## ACTR2 – Actin-related protein 2 in Gallus gallus

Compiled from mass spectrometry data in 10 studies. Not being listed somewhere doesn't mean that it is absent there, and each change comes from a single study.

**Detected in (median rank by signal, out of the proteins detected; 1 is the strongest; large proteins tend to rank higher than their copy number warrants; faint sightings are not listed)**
  DF-1 cells [no. 200 of 2800 (1 study)]
  bursa of Fabricius (Gallus gallus with Reticuloendotheliosis virus) [no. 300 of 5600 (1 study)]
  chondrogenic micromass culture [no. 390 of 5900 (1 study)]
  DF-1 cells (Gallus gallus with Infectious bursal disease virus) [no. 320 of 2900 (1 study)]
  brain [no. 500 of 6300 (1 study)]
  DT40 cells [no. 470 of 5100 (2 studies, 340 to 590)]
  upper beak epithelium [no. 460 of 1500 (1 study)]
  egg tooth [no. 450 of 1400 (1 study)]
  embryonic fibroblasts [no. 620 of 2300 (1 study)]
  liver [no. 1000 of 5300 (1 study)]
  midbrain [no. 1200 of 5800 (1 study)]

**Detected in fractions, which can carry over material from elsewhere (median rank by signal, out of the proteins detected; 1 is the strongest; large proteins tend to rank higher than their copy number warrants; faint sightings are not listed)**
  DT40 cells, chromatin [no. 1600 of 5700 (1 study)]

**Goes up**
  day 15 vs day 1 of chondrogenic culture [chondrogenic micromass cultures from chicken embryonic limb bud chondroprogenitor cells]: 2.1× (n=3)
  day 6 vs day 1 of chondrogenic culture [chondrogenic micromass cultures from chicken embryonic limb bud chondroprogenitor cells]: 1.6× (n=3)